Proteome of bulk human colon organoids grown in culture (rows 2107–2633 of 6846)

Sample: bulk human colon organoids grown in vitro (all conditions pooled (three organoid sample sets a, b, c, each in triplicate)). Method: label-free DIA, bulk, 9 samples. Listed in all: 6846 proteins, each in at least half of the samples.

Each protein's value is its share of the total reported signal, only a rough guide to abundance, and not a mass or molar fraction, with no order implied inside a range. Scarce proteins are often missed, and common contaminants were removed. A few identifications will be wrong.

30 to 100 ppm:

| Gene | Accession |
| --- | --- |
| ABCE1 | P61221 |
| ACE | P12821 |
| ACSL1 | P33121 |
| ACSL3 | O95573 |
| ADAR | P55265 |
| AHDC1 | Q5TGY3 |
| AKAP9 | Q99996 |
| ALAD | P13716 |
| ALG13 | Q9NP73 |
| AP2S1 | P53680 |
| APP | P05067 |
| ASNS | P08243 |
| ASPH | Q12797 |
| AVEN | Q9NQS1 |
| BAD | Q92934 |
| BLMH | Q13867 |
| BLOC1S3 | Q6QNY0 |
| C6orf132 | Q5T0Z8 |
| CAPN5 | O15484 |
| CAVIN3 | Q969G5 |
| CC2D1A | Q6P1N0 |
| CCDC186 | Q7Z3E2 |
| CHAMP1 | Q96JM3 |
| CHP2 | O43745 |
| CHURC1 | Q8WUH1 |
| CNBP | P62633 |
| COLGALT1 | Q8NBJ5 |
| COPS3 | Q9UNS2 |
| COPS6 | Q7L5N1 |
| CORO2A | Q92828 |
| CPT2 | P23786 |
| CROCC | Q5TZA2 |
| CTCF | P49711 |
| CTPS1 | P17812 |
| DAB2 | P98082 |
| DDR1 | Q08345 |
| DHFR | P00374 |
| DHX15 | O43143 |
| DIAPH1 | O60610 |
| DKC1 | O60832 |
| DUSP3 | P51452 |
| EBP | Q15125 |
| EEF1E1 | O43324 |
| EMC1 | Q8N766 |
| ENOPH1 | Q9UHY7 |
| ERBIN | Q96RT1 |
| ERLIN2 | O94905 |
| EXT2 | Q93063 |
| FAHD1 | Q6P587 |
| FAM114A2 | Q9NRY5 |
| FAM120A | Q9NZB2 |
| FAM83B | Q5T0W9 |
| FEN1 | P39748 |
| FGFR1OP2 | Q9NVK5 |
| FLII | Q13045 |
| FXR1 | P51114 |
| GDF15 | Q99988 |
| GIGYF2 | Q6Y7W6 |
| GLG1 | Q92896 |
| GPATCH8 | Q9UKJ3 |
| GSTA1 | P08263 |
| GTF2F2 | P13984 |
| H1-10 | Q92522 |
| HADHA | P40939 |
| HAX1 | O00165 |
| HIBADH | P31937 |
| HMBS | P08397 |
| IFI35 | P80217 |
| IGF2BP3 | O00425 |
| IGF2R | P11717 |
| IGFBP3 | P17936 |
| ILKAP | Q9H0C8 |
| IRF6 | O14896 |
| ITM2C | Q9NQX7 |
| JUNB | P17275 |
| KIAA1191 | Q96A73 |
| KLF4 | O43474 |
| KYAT3 | Q6YP21 |
| LAMC2 | Q13753 |
| LAMTOR1 | Q6IAA8 |
| LARP1 | Q6PKG0 |
| LARS1 | Q9P2J5 |
| LCP1 | P13796 |
| LEO1 | Q8WVC0 |
| LIMD1 | Q9UGP4 |
| LLGL2 | Q6P1M3 |
| LRBA | P50851 |
| LRG1 | P02750 |
| LSP1 | P33241 |
| LUC7L | Q9NQ29 |
| MAN2B1 | O00754 |
| MAP2K1 | Q02750 |
| MBD2 | Q9UBB5 |
| MEAF6 | Q9HAF1 |
| MEMO1 | Q9Y316 |
| METAP2 | P50579 |
| MMAB | Q96EY8 |
| MOB4 | Q9Y3A3 |
| MPHOSPH6 | Q99547 |
| MPI | P34949 |
| MPRIP | Q6WCQ1 |
| MRPL46 | Q9H2W6 |
| MRPS28 | Q9Y2Q9 |
| MSRA | Q9UJ68 |
| MTMR11 | A4FU01 |
| MYO1C | O00159 |
| MYO1E | Q12965 |
| NAA50 | Q9GZZ1 |
| NAXD | Q8IW45 |
| NCOR1 | O75376 |
| NDRG4 | Q9ULP0 |
| NDUFA13 | Q9P0J0 |
| NDUFS3 | O75489 |
| NDUFS5 | O43920 |
| NIT2 | Q9NQR4 |
| NMT1 | P30419 |
| NNMT | P40261 |
| NOLC1 | Q14978 |
| NOP2 | P46087 |
| NOP58 | Q9Y2X3 |
| NRBF2 | Q96F24 |
| NUP214 | P35658 |
| NUP93 | Q8N1F7 |
| OCIAD2 | Q56VL3 |
| OSBP | P22059 |
| OXCT1 | P55809 |
| PALLD | Q8WX93 |
| PARVG | Q9HBI0 |
| PBXIP1 | Q96AQ6 |
| PDRG1 | Q9NUG6 |
| PDZD11 | Q5EBL8 |
| PFKM | P08237 |
| PIK3C2A | O00443 |
| PITPNB | P48739 |
| PITRM1 | Q5JRX3 |
| PLBD1 | Q6P4A8 |
| PLBD2 | Q8NHP8 |
| PLEKHJ1 | Q9NW61 |
| PML | P29590 |
| PPIL1 | Q9Y3C6 |
| PPM1B | O75688 |
| PPP1CB | P62140 |
| PPP1R9B | Q96SB3 |
| PRCC | Q92733 |
| PRRC2A | P48634 |
| PSMB3 | P49720 |
| PSMF1 | Q92530 |
| PTPRH | Q9HD43 |
| PUM1 | Q14671 |
| PURB | Q96QR8 |
| RAB11FIP1 | Q6WKZ4 |
| RABGGTA | Q92696 |
| RAD21 | O60216 |
| RANBP2 | P49792 |
| RBM7 | Q9Y580 |
| ROCK2 | O75116 |
| RP2 | O75695 |
| RSU1 | Q15404 |
| SAT2 | Q96F10 |
| SCAF11 | Q99590 |
| SCAF4 | O95104 |
| SCD | O00767 |
| SCRN1 | Q12765 |
| SDHAF2 | Q9NX18 |
| SERPINA3 | P01011 |
| SHC1 | P29353 |
| SLC27A4 | Q6P1M0 |
| SLC39A4 | Q6P5W5 |
| SNRNP200 | O75643 |
| SORT1 | Q99523 |
| SP3 | Q02447 |
| SPECC1 | Q5M775 |
| SRC | P12931 |
| SSR4 | P51571 |
| SYTL2 | Q9HCH5 |
| TAF15 | Q92804 |
| TCN2 | P20062 |
| TDP2 | O95551 |
| THOP1 | P52888 |
| TIMM10 | P62072 |
| TMA16 | Q96EY4 |
| TNXB | P22105 |
| TOM1L1 | O75674 |
| TOX4 | O94842 |
| TRAF3IP3 | Q9Y228 |
| TSG101 | Q99816 |
| TUFT1 | Q9NNX1 |
| UBQLN2 | Q9UHD9 |
| UBR7 | Q8N806 |
| UMPS | P11172 |
| UNK | Q9C0B0 |
| UQCRC2 | P22695 |
| VPS33B | Q9H267 |
| VPS4A | Q9UN37 |
| XRN2 | Q9H0D6 |
| YY1 | P25490 |
| ZC3HAV1 | Q7Z2W4 |

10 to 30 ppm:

| Gene name | Accession |
| --- | --- |
| ABHD11 | Q8NFV4 |
| ACAA1 | P09110 |
| ACOT11 | Q8WXI4 |
| ACOT13 | Q9NPJ3 |
| ADAM9 | Q13443 |
| AGPAT2 | O15120 |
| AHCYL2 | Q96HN2 |
| AKAP1 | Q92667 |
| ALDH18A1 | P54886 |
| ALDH6A1 | Q02252 |
| AMPD2 | Q01433 |
| ANXA13 | P27216 |
| AP3D1 | O14617 |
| APMAP | Q9HDC9 |
| APOE | P02649 |
| ARHGAP27 | Q6ZUM4 |
| ARHGEF16 | Q5VV41 |
| ARHGEF5 | Q12774 |
| ARHGEF7 | Q14155 |
| ARL15 | Q9NXU5 |
| ARL8B | Q9NVJ2 |
| ASCC2 | Q9H1I8 |
| ATP5MF | P56134 |
| ATRIP | Q8WXE1 |
| B4GALT1 | P15291 |
| B4GALT5 | O43286 |
| BBLN | Q9BUW7 |
| BCAR1 | P56945 |
| BNIP3L | O60238 |
| C15orf40 | Q8WUR7 |
| C1orf122 | Q6ZSJ8 |
| C2orf88 | Q9BSF0 |
| C9orf78 | Q9NZ63 |
| CA13 | Q8N1Q1 |
| CARM1 | Q86X55 |
| CCDC47 | Q96A33 |
| CCDC85C | A6NKD9 |
| CCDC86 | Q9H6F5 |
| CCDC9B | Q6ZUT6 |
| CDC42EP2 | O14613 |
| CDKN2AIP | Q9NXV6 |
| CEP170B | Q9Y4F5 |
| CEP85 | Q6P2H3 |
| CGGBP1 | Q9UFW8 |
| CHID1 | Q9BWS9 |
| CHORDC1 | Q9UHD1 |
| CLIC2 | O15247 |
| CLMN | Q96JQ2 |
| CLRN3 | Q8NCR9 |
| CMAS | Q8NFW8 |
| CNOT2 | Q9NZN8 |
| COG8 | Q96MW5 |
| COL6A3 | P12111 |
| COMMD3 | Q9UBI1 |
| COMMD8 | Q9NX08 |
| COMMD9 | Q9P000 |
| COPS2 | P61201 |
| COPS4 | Q9BT78 |
| CPOX | P36551 |
| CPS1 | P31327 |
| CSNK2A1 | P68400 |
| CTH | P32929 |
| DAZAP1 | Q96EP5 |
| DBN1 | Q16643 |
| DCTN1 | Q14203 |
| DCTN6 | O00399 |
| DDC | P20711 |
| DDI2 | Q5TDH0 |
| DDRGK1 | Q96HY6 |
| DDX19A | Q9NUU7 |
| DLGAP4 | Q9Y2H0 |
| DMXL1 | Q9Y485 |
| DNAJA3 | Q96EY1 |
| DNAJB2 | P25686 |
| EBNA1BP2 | Q99848 |
| EFNB2 | P52799 |
| EGLN1 | Q9GZT9 |
| EHMT2 | Q96KQ7 |
| EMC8 | O43402 |
| EMILIN1 | Q9Y6C2 |
| ENAH | Q8N8S7 |
| ENOSF1 | Q7L5Y1 |
| ERBB2 | P04626 |
| ETV6 | P41212 |
| FAH | P16930 |
| FAM234A | Q9H0X4 |
| FBLN1 | P23142 |
| FBXL12 | Q9NXK8 |
| FCHO2 | Q0JRZ9 |
| FERMT1 | Q9BQL6 |
| FFAR4 | Q5NUL3 |
| FNTA | P49354 |
| FOSL2 | P15408 |
| FRK | P42685 |
| FRMPD3 | Q5JV73 |
| GALK2 | Q01415 |
| GALNT12 | Q8IXK2 |
| GAR1 | Q9NY12 |
| GBP1 | P32455 |
| GCN1 | Q92616 |
| GCNT3 | O95395 |
| GDI1 | P31150 |
| GID8 | Q9NWU2 |
| GIPC2 | Q8TF65 |
| GLS | O94925 |
| GMPPA | Q96IJ6 |
| GNAS | P63092 |
| GNPDA1 | P46926 |
| GNPNAT1 | Q96EK6 |
| GOLPH3L | Q9H4A5 |
| GON7 | Q9BXV9 |
| GPALPP1 | Q8IXQ4 |
| GPKOW | Q92917 |
| GSDMB | Q8TAX9 |
| GSTT1 | P30711 |
| GTF2F1 | P35269 |
| HCFC1 | P51610 |
| HDAC1 | Q13547 |
| HDHD2 | Q9H0R4 |
| HIBCH | Q6NVY1 |
| HK1 | P19367 |
| HMGA2 | P52926 |
| HP1BP3 | Q5SSJ5 |
| HSD17B4 | P51659 |
| IGF2BP2 | Q9Y6M1 |
| IKBKG | Q9Y6K9 |
| IL1R2 | P27930 |
| ILVBL | A1L0T0 |
| IMPA2 | O14732 |
| IPO7 | O95373 |
| ISY1 | Q9ULR0 |
| ITFG1 | Q8TB96 |
| ITGA2 | P17301 |
| ITPRID2 | P28290 |
| KCNQ1 | P51787 |
| LACTB2 | Q53H82 |
| LAMA3 | Q16787 |
| LAMA5 | O15230 |
| LAMB3 | Q13751 |
| LARP4 | Q71RC2 |
| LIMS1 | P48059 |
| LRPPRC | P42704 |
| LXN | Q9BS40 |
| LZTFL1 | Q9NQ48 |
| MAFF | Q9ULX9 |
| MAML1 | Q92585 |
| MAPK14 | Q16539 |
| MAST2 | Q6P0Q8 |
| MAVS | Q7Z434 |
| MBNL1 | Q9NR56 |
| MCM7 | P33993 |
| MCRIP1 | C9JLW8 |
| MED10 | Q9BTT4 |
| METAP1 | P53582 |
| MIER1 | Q8N108 |
| MRPL17 | Q9NRX2 |
| MRPL47 | Q9HD33 |
| MRPS22 | P82650 |
| MRPS5 | P82675 |
| MRTFB | Q9ULH7 |
| MSI2 | Q96DH6 |
| MSLN | Q13421 |
| MTCH1 | Q9NZJ7 |
| MX1 | P20591 |
| MYG1 | Q9HB07 |
| MYO1B | O43795 |
| MYO6 | Q9UM54 |
| MYO7B | Q6PIF6 |
| NAA38 | Q9BRA0 |
| NCBP2 | P52298 |
| NDRG3 | Q9UGV2 |
| NDUFS1 | P28331 |
| NECAP2 | Q9NVZ3 |
| NEDD4L | Q96PU5 |
| NEU1 | Q99519 |
| NRBP1 | Q9UHY1 |
| NT5DC1 | Q5TFE4 |
| NUDT16 | Q96DE0 |
| NUP107 | P57740 |
| NUP205 | Q92621 |
| OGDH | Q02218 |
| OXLD1 | Q5BKU9 |
| PAPSS1 | O43252 |
| PDHB | P11177 |
| PDHX | O00330 |
| PFAS | O15067 |
| PGPEP1 | Q9NXJ5 |
| PHACTR4 | Q8IZ21 |
| PHYKPL | Q8IUZ5 |
| PIP4K2C | Q8TBX8 |
| PITPNA | Q00169 |
| PLEKHA7 | Q6IQ23 |
| PLOD1 | Q02809 |
| PM20D2 | Q8IYS1 |
| PNKD | Q8N490 |
| PNN | Q9H307 |
| PNPT1 | Q8TCS8 |
| PODXL | O00592 |
| PPAT | Q06203 |
| PPDPF | Q9H3Y8 |
| PPIC | P45877 |
| PPP1CC | P36873 |
| PPP1R8 | Q12972 |
| PRKAA1 | Q13131 |
| PROCR | Q9UNN8 |
| PRPS2 | P11908 |
| PSMD10 | O75832 |
| PTK2 | Q05397 |
| PTPA | Q15257 |
| PURA | Q00577 |
| PXDN | Q92626 |
| PYGM | P11217 |
| QDPR | P09417 |
| RAB11FIP4 | Q86YS3 |
| RAB22A | Q9UL26 |
| RAB27B | O00194 |
| RAB9A | P51151 |
| RABAC1 | Q9UI14 |
| RABEP1 | Q15276 |
| RABGGTB | P53611 |
| RAD50 | Q92878 |
| RAE1 | P78406 |
| RANGAP1 | P46060 |
| RASAL1 | O95294 |
| RBKS | Q9H477 |
| RBM12 | Q9NTZ6 |
| RBM33 | Q96EV2 |
| RBM47 | A0AV96 |
| RCC2 | Q9P258 |
| RELCH | Q9P260 |
| RHOC | P08134 |
| RIDA | P52758 |
| RIOK3 | O14730 |
| RIPK3 | Q9Y572 |
| RMDN1 | Q96DB5 |
| RMDN3 | Q96TC7 |
| RPA2 | P15927 |
| RRAS | P10301 |
| RRM2 | P31350 |
| SAE1 | Q9UBE0 |
| SBF1 | O95248 |
| SCAMP1 | O15126 |
| SCLY | Q96I15 |
| SCPEP1 | Q9HB40 |
| SCRIB | Q14160 |
| SEC22B | O75396 |
| SEC61B | P60468 |
| SEC63 | Q9UGP8 |
| SEMA4B | Q9NPR2 |
| SETD2 | Q9BYW2 |
| SETD7 | Q8WTS6 |
| SF3A2 | Q15428 |
| SHFL | Q9NUL5 |
| SHH | Q15465 |
| SLC39A10 | Q9ULF5 |
| SLC44A2 | Q8IWA5 |
| SLC4A4 | Q9Y6R1 |
| SLTM | Q9NWH9 |
| SMC1A | Q14683 |
| SMNDC1 | O75940 |
| SNAPIN | O95295 |
| SNRNP27 | Q8WVK2 |
| SNX9 | Q9Y5X1 |
| SORL1 | Q92673 |
| SOWAHC | Q53LP3 |
| SPARC | P09486 |
| SPATS2L | Q9NUQ6 |
| SPCS2 | Q15005 |
| SPINT2 | O43291 |
| SRSF10 | O75494 |
| SRSF5 | Q13243 |
| SRXN1 | Q9BYN0 |
| STAMBP | O95630 |
| STBD1 | O95210 |
| STK26 | Q9P289 |
| STRN | O43815 |
| STX4 | Q12846 |
| SUPT20H | Q8NEM7 |
| SWAP70 | Q9UH65 |
| SYF2 | O95926 |
| SYNJ2BP | P57105 |
| SYNPO2L | Q9H987 |
| TANC1 | Q9C0D5 |
| TECR | Q9NZ01 |
| THOC3 | Q96J01 |
| THTPA | Q9BU02 |
| TIMM44 | O43615 |
| TM9SF2 | Q99805 |
| TMC5 | Q6UXY8 |
| TMED2 | Q15363 |
| TMEM109 | Q9BVC6 |
| TMEM256 | Q8N2U0 |
| TMEM263 | Q8WUH6 |
| TMEM87B | Q96K49 |
| TNIP1 | Q15025 |
| TNPO3 | Q9Y5L0 |
| TOMM7 | Q9P0U1 |
| TOMM70 | O94826 |
| TPPP | O94811 |
| TPPP3 | Q9BW30 |
| TRA2A | Q13595 |
| TRAF3IP1 | Q8TDR0 |
| TRAFD1 | O14545 |
| TRIO | O75962 |
| TRIP10 | Q15642 |
| TRIP11 | Q15643 |
| TRMT10C | Q7L0Y3 |
| TTLL12 | Q14166 |
| TUBB6 | Q9BUF5 |
| UBA6 | A0AVT1 |
| UBAP1 | Q9NZ09 |
| UBE2B | P63146 |
| UBR4 | Q5T4S7 |
| UBXN7 | O94888 |
| UPF2 | Q9HAU5 |
| UPF3B | Q9BZI7 |
| UQCR10 | Q9UDW1 |
| UTP14A | Q9BVJ6 |
| VPS25 | Q9BRG1 |
| VPS36 | Q86VN1 |
| VPS37A | Q8NEZ2 |
| VPS37C | A5D8V6 |
| WBP4 | O75554 |
| WDR44 | Q5JSH3 |
| YLPM1 | P49750 |
| ZC3H14 | Q6PJT7 |
| ZC3H4 | Q9UPT8 |
| ZFAND2B | Q8WV99 |
| ZFAND6 | Q6FIF0 |
| ZNF703 | Q9H7S9 |